## CELE_T21B10.4 (Uncharacterized protein), Caenorhabditis elegans

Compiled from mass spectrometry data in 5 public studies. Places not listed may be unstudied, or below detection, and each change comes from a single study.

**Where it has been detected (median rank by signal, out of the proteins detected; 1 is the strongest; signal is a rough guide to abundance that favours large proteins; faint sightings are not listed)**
whole body (Caenorhabditis elegans with Salmonella enterica) [no. 140 of 320 (1 study)]
gonad [no. 1200 of 2500 (1 study)]
whole body [no. 1800 of 2800 (2 studies, 130 to 3500)]

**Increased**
single whole adult Caenorhabditis elegans worms; adult day 10 vs adult day 1: 1.9-fold (n=10)
single whole adult Caenorhabditis elegans worms; adult day 10 vs adult day 5: 1.8-fold (n=10)

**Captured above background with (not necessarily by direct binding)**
streptavidin pull-downs from whole-worm lysates of Caenorhabditis elegans; SUTU-7::TurboID pull-down vs rab-3 promoter TurboID control pull-down: quantified only in SUTU-7 TurboID (n=3)

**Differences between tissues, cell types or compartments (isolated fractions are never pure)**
Caenorhabditis elegans; gonad vs intestine, tissue pooled from five worms: quantified only in gonad, 5 worms (n=4)